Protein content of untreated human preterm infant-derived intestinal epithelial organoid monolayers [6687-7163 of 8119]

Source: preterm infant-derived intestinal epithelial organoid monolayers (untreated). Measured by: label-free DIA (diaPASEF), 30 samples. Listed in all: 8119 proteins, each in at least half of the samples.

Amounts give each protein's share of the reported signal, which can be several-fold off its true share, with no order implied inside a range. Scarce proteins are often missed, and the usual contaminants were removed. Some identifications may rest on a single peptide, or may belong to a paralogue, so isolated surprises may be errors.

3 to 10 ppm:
• ABCC10
• ABHD15
• ABHD17A
• ABHD5
• ACSM3
• ACSS3
• ACTMAP
• ADAM8
• ADCK1
• ADIPOR1
• ADRA2A
• AK6
• ANAPC5
• ANGEL2
• ANKIB1
• ANKRD54
• AP4S1
• AP5S1
• APOBR
• ARHGAP23
• ARHGEF28
• ARID4A
• ARL2BP
• ARL5A
• ARNT
• ARRDC4
• ATAD2
• ATF7IP
• ATM
• B4GALT3
• BAG4
• BOD1L1
• BRD8
• BRD9
• BTBD2
• C11orf52
• C19orf47
• C1orf174
• C1orf50
• C3
• C3orf38
• C5orf24
• C9orf78
• CA5B
• CACTIN
• CAMSAP1
• CAPN8
• CARNMT1
• CBR3
• CCDC126
• CCDC137
• CCDC174
• CCDC32
• CCDC92
• CCNDBP1
• CCNH
• CCNT2
• CCRL2
• CCSER1
• CDC123
• CDC37L1
• CDC42EP5
• CDK17
• CDKN1B
• CDR2
• CELF2
• CEMIP
• CEP131
• CEP170
• CEP41
• CEP44
• CERCAM
• CFI
• CHAD
• CHEK2
• CINP
• CLCA4
• CLK2
• COMMD1
• COX18
• CPEB4
• CPQ
• CREB3L3
• CREBBP
• CRTC2
• CSNK1G1
• CUL7
• CYB5R4
• CYP2R1
• DAPK2
• DGCR8
• DHDDS
• DIRAS2
• DMTN
• DNAJB9
• DNAJC14
• DNASE1L1
• DNMT1
• DOLK
• DPH3
• DTX2
• DUSP11
• DYRK2
• EAPP
• EHMT2
• ELFN2
• ELMO2
• ELP5
• ENPP5
• ENTPD6
• ENTPD7
• EPHX3
• ERCC6
• ERICH4
• ERICH5
• ERN1
• FAM76A
• FBRS
• FBXL4
• FBXL8
• FBXO28
• FBXO38
• FBXO45
• FDX2
• FGGY
• FLNC
• FMO4
• FOXJ3
• FOXP1
• FOXP4
• FUOM
• FURIN
• FUT4
• FUT6
• GK5
• GLMP
• GMCL1
• GPAM
• GPBP1
• GPC1
• GPN1
• GPN2
• GPR157
• GRHL2
• GRK5
• GTF2A1
• GTF2H3
• GTF3C6
• HAUS4
• HCFC2
• HDAC5
• HERC1
• HERC3
• HES1
• HGH1
• HIP1
• HMGN5
• HTRA1
• HYAL1
• IDNK
• IFIH1
• IFRD2
• IFT74
• IGF1R
• IL4R
• INO80
• ITGB2
• ITPR1
• IZUMO4
• JMJD7
• JMJD8
• JOSD1
• KANK1
• KAT6A
• KAT8
• KCNN4
• KDM5A
• KDM7A
• KIN
• KITLG
• KLF13
• KLHL13
• KLHL26
• KRCC1
• KTI12
• LAMTOR5
• LHFPL2
• LMO4
• LRRC42
• LRRC8B
• LUM
• MAB21L4
• MAFG
• MALSU1
• MAPKAPK5
• MARF1
• MAX
• MBTD1
• MBTPS1
• MCOLN1
• MCTP2
• MED13
• MED8
• METTL13
• METTL14
• MEX3D
• MFSD8
• MIB2
• MINDY2
• MLLT6
• MMP1
• MNAT1
• MSLN
• MSN
• MTMR2
• MUC2
• MX1
• MYRF
• MZT2A
• N4BP2
• NANP
• NAT14
• NAV1
• NCBP2AS2
• NCOA1
• NCOA2
• NDFIP2
• NECTIN4
• NEK3
• NEK6
• NEURL4
• NFKBIA
• NFKBIB
• NFYA
• NME4
• NOL3
• NOM1
• NOP14
• NOP53
• NPRL2
• NR1I2
• NR3C1
• NRBF2
• NRDE2
• NSD3
• NSL1
• NSMCE2
• NSMCE4A
• NTHL1
• NUDT18
• OCC1
• PANK3
• PAQR4
• PAQR5
• PARD3B
• PARG
• PBX1
• PCDH7
• PCF11
• PCGF5
• PEG10
• PEX10
• PEX19
• PGAP3
• PHAF1
• PHF23
• PHF8
• PHLPP2
• PIGQ
• PIGZ
• PIPOX
• PITPNM2
• PLA2G4F
• PLAAT3
• PLCE1
• PLEKHB2
• PLEKHG1
• PLEKHM2
• PLPP5
• PNISR
• PNO1
• POLR1F
• POLR1G
• POLR2M
• POLR3A
• POLR3D
• POLRMT
• POMP
• POMT1
• POMT2
• PON3
• POP5
• PPFIA3
• PPM1F
• PPM1L
• PPP1R18
• PPP1R9A
• PPP2R3C
• PPTC7
• PRADC1
• PRKAA2
• PRNP
• PRPF18
• PRR14L
• PRR5L
• PSD4
• PSME3IP1
• PTGER4
• PTPN18
• PTPN21
• PTRHD1
• PUS10
• PUS3
• PWWP2A
• PYURF
• R3HCC1
• RABL2B
• RAPGEF2
• RAPGEF6
• RARRES1
• RASEF
• RBM19
• RBMX2
• REXO4
• RGL2
• RGL3
• RGS12
• RGS2
• RGS3
• RIN3
• RIPK2
• RIPOR1
• RNF25
• RNF31
• RPF1
• RPP14
• RPS19BP1
• RRM1
• RSAD1
• RSL24D1
• RSRC1
• S100A8
• S100A9
• SAAL1
• SAMD4B
• SCAI
• SCOC
• SDAD1
• SENP1
• SENP8
• SEPTIN3
• SERGEF
• SERINC2
• SERINC3
• SESN2
• SGPP2
• SH3RF2
• SIRT1
• SLC13A2
• SLC15A4
• SLC25A32
• SLC2A8
• SLC35C2
• SLC35G1
• SLC39A7
• SLC46A3
• SLC6A20
• SLC6A6
• SMAD1
• SMARCA1
• SMIM15
• SOS2
• SPRY1
• SPTY2D1
• SREBF2
• SRXN1
• STEAP2
• STK38L
• SUPT20H
• SUPT7L
• SURF6
• SYBU
• SYS1
• TAB2
• TADA3
• TAF8
• TAGLN3
• TARS3
• TATDN3
• TBC1D2B
• TBC1D7
• TBL1X
• TC2N
• TCAF1
• TCAIM
• TCF12
• TELO2
• TFEB
• TGFBI
• TGFBR1
• THAP11
• THAP12
• THTPA
• TIMM10B
• TIMM8A
• TM2D1
• TM2D2
• TMA16
• TMC6
• TMEM128
• TMEM134
• TMEM139
• TMEM143
• TMEM14A
• TMEM170A
• TMEM219
• TMEM242
• TMEM243
• TMEM248
• TMEM39A
• TMEM98
• TNFAIP3
• TNFRSF12A
• TNRC6A
• TRAF3IP2
• TRAM2
• TRIM24
• TRIM32
• TRIT1
• TRMT10A
• TSC1
• TSPAN9
• TTC27
• TTC39A
• TTC9
• TUBGCP5
• TUBGCP6
• TWNK
• TYW5
• UPK3A
• USP11
• USP38
• USP53
• UXT
• VPS37C
• WASHC2C
• WBP4
• WDR6
• WDR83
• WDR91
• WDSUB1
• WIZ
• WRAP53
• XXYLT1
• XYLT1
• YDJC
• YOD1
• ZBTB21
• ZC3H12D
• ZCCHC14
• ZCCHC3
• ZDHHC17
• ZFAND3
• ZFC3H1
• ZFP36
• ZFP91
• ZNF185
• ZNF217
• ZNF292
• ZNF330
• ZNF346
• ZNF512
• ZNF574
• ZNF629
• ZNF703
• ZNF768
• ZNRF1